TGGT1_221380 alba 1, Toxoplasma gondii

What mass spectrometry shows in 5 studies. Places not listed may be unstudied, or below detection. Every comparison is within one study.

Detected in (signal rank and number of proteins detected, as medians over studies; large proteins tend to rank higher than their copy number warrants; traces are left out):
tachyzoites: rank 250 of 4400 (3 studies, 190 to 580)
cultured cells: rank 270 of 2600 (1 study)

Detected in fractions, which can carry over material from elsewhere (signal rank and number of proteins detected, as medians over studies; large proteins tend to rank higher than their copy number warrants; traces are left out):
tachyzoites, cytoskeleton: rank 240 of 980 (1 study)